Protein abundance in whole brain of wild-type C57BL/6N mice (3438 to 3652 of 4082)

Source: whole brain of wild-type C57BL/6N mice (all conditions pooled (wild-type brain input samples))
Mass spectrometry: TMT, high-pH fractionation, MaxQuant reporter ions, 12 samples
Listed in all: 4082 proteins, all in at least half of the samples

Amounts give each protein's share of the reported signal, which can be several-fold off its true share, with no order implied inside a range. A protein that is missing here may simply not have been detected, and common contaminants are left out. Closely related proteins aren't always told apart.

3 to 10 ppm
Abracl [Q4KML4]
Acap2 [Q6ZQK5]
Acox3 [Q9EPL9]
Adss2 [P46664]
Ano6 [Q6P9J9]
Arhgap18 [Q8K0Q5]
Arhgef10l [A2AWP8]
Arl15 [Q8BGR6]
Arrb1 [Q8BWG8]
Atp5f1d [Q9D3D9]
B4gat1 [Q8BWP8]
Bloc1s4 [Q8VED2]
C9orf72 [Q6DFW0]
Ca14 [Q9WVT6]
Cacna2d3 [Q9Z1L5]
Cacng2 [O88602]
Camsap2 [Q8C1B1]
Cbr3 [Q8K354]
Cck [P09240]
Ccm2 [Q8K2Y9]
Cd109 [Q8R422]
Cd9 [P40240]
Cdk6 [Q64261]
Cdkl5 [Q3UTQ8]
Chst2 [Q80WV3]
Clmn [Q8C5W0]
Cog2 [Q921L5]
Commd3 [Q63829]
Crybg1 [E9PVP1]
Csnk1g3/Csnk1g2/Csnk1g1 [Q8C4X2]
Csrp2 [P97314]
Cygb [Q9CX80]
Cyp2d22 [Q9JKY7]
Dbndd1 [Q9CZ00]
Ddi2 [A2ADY9]
Dennd5a [Q6PAL8]
Dgkb [Q6NS52]
Dgke [Q9R1C6]
Dido1 [Q8C9B9]
Diras1 [Q91Z61]
Dmap1 [Q9JI44]
Dnmt1 [P13864]
Dock1 [Q8BUR4]
Dpp8 [Q80YA7]
Dtd2 [Q8BHA3]
Dtymk [P97930]
Edc4 [Q3UJB9]
Efr3b [Q6ZQ18]
Egfr [Q01279]
Ehbp1 [Q69ZW3]
Elmo1 [Q8BPU7]
Elp5 [Q99L85]
Esyt2 [Q3TZZ7]
Fam171a2 [A2A699]
Fbxl16 [A2RT62]
Fcho2 [Q3UQN2]
Fkbp15 [Q6P9Q6]
Fn1 [P11276]
Gabrg2 [P22723]
Gale [Q8R059]
Galnt17 [Q7TT15]
Gmpr2 [Q99L27]
Golga1 [Q9CW79]
Golph3 [Q9CRA5]
Gpaa1 [Q9WTK3]
Gpc6 [Q9R087]
Gpcpd1 [Q8C0L9]
Grk2 [Q99MK8]
Grsf1 [Q8C5Q4]
Heatr1 [G3X9B1]
Heg1 [E9Q7X6]
Herc4 [Q6PAV2]
Hgsnat [Q3UDW8]
Hmbs [P22907]
Huwe1 [Q7TMY8]
Ift122 [Q6NWV3]
Ift74 [Q8BKE9]
Ift81 [O35594]
Iqsec3 [Q3TES0]
Irs2 [P81122]
Itpk1 [Q8BYN3]
Jakmip3 [Q5DTN8]
Kbtbd11 [Q8BNW9]
Kcmf1 [Q80UY2]
Kctd8 [Q50H33]
Kdm1a [Q6ZQ88]
Klhl22 [Q99JN2]
Kyat3 [Q71RI9]
L2hgdh [Q91YP0]
Lage3 [Q9CR70]
Lgi3 [Q8K406]
Lmtk3 [A0A3B2WCD2]
Lrrc1 [Q80VQ1]
Lsm12 [Q9D0R8]
Lsm14b [Q8CGC4]
Lsm8 [Q6ZWM4]
Ltn1 [Q6A009]
Lyn [P25911]
Lzts2 [Q91YU6]
Map4k4 [P97820]
Marchf5 [Q3KNM2]
Max [P28574]
Mcm3ap [Q9WUU9]
Mia2 [Q91ZV0]
Mms19 [Q9D071]
Mrfap1 [Q9CQL7]
Mrpl16 [Q99N93]
Mrpl20 [Q9CQL4]
Mrpl4 [Q9DCU6]
Mrps27 [Q8BK72]
Mt1 [P02802]
Myo10 [F8VQB6]
N4bp1 [Q6A037]
Naa25 [Q8BWZ3]
Naa30 [Q8CES0]
Nadk2 [Q8C5H8]
Ncbp2as2 [A0A0J9YTR2]
Nfx1 [B1AY10]
Nhp2 [Q9CRB2]
Nid2 [O88322]
Nob1 [Q8BW10]
Nol3 [Q9D1X0]
Npdc1 [Q64322]
Nt5c2 [Q3V1L4]
Numb [Q9QZS3]
Nup133 [Q8R0G9]
Nxf1 [Q99JX7]
Odr4 [Q4PJX1]
Osbpl3 [Q9DBS9]
Pabpc4 [Q6PHQ9]
Paip1 [Q8VE62]
Palmd [Q9JHU2]
Pcdh7 [E9Q2S0]
Pdyn [O35852]
Pdzd8 [B9EJ80]
Pigk [Q9CXY9]
Pigt [Q8BXQ2]
Pik3c3 [Q6PF93]
Pik3ca [P42337]
Pkn1 [P70268]
Plcg1 [Q62077]
Plcl2 [Q8K394]
Ppp1cc [P63087]
Ppp2r5b [Q6PD28]
Psd [Q5DTT2]
Ptcd3 [Q14C51]
Ptdss1 [Q99LH2]
Ptpn21 [Q62136]
Pum1 [Q80U78]
Pvr [Q8K094]
Pycard [Q9EPB4]
Q9D7E4 (UPF0449 protein C19orf25 homolog)
Rab33b [O35963]
Rae1 [Q8C570]
Ramac [Q9CQY2]
Reps1 [O54916]
Rimoc1 [Q8BR90]
Rmdn2 [Q8BSE0]
Rnf213 [E9Q555]
Rnf25 [Q9QZR0]
Ryr2 [E9Q401]
Sarm1 [Q6PDS3]
Scn1b [P97952]
Scn2a/Scn3a [B1AWN6]
Sec23b [Q9D662]
Sec61a1/Sec61a2 [P61620]
Setd3 [Q91WC0]
Shisa7 [Q8C3Q5]
Shoc2 [O88520]
Slc1a6 [O35544]
Slc22a23 [Q3UHH2]
Slc27a4 [Q91VE0]
Slc2a13 [Q3UHK1]
Slc35a4 [A0A087WQH8]
Slc39a12 [Q5FWH7]
Smarcb1 [Q9Z0H3]
Spag7 [Q7TNE3]
Spock3/Spock1 [Q8BKV0]
Sra1 [Q80VJ2]
Stk32c [Q8QZV4]
Ston1 [Q8CDJ8]
Sult4a1 [P63046]
Synm [Q70IV5]
Syt12 [Q920N7]
Tbcc [Q8VCN9]
Tbce [Q8CIV8]
Tcerg1 [Q8CGF7]
Tcp11l1 [Q8BTG3]
Tdrkh [Q80VL1]
Tfcp2 [Q9ERA0]
Thsd7a [Q69ZU6]
Timm29 [Q8BGX2]
Tm9sf1 [Q9DBU0]
Tmem9b [Q9JJR8]
Tor3a [Q9ER38]
Tpmt [O55060]
Tstd3 [Q9D0B5]
Ttc28 [Q80XJ3]
Ttc39b [Q8BYY4]
Ttn [A2ASS6]
Txndc15 [Q6P6J9]
Ubap2 [Q91VX2]
Ube4b [Q9ES00]
Ubl7 [Q91W67]
Ubr1 [O70481]
Vipas39 [Q8BGQ1]
Vps39 [Q8R5L3]
Vps52 [Q8C754]
Wdr41 [Q3UDP0]
Wdr82 [Q8BFQ4]
Yars2 [Q8BYL4]
Ybx3/Ybx2 [Q9JKB3]
Zc3hc1 [Q80YV2]
Zw10 [O54692]
Zyg11b [Q3UFS0]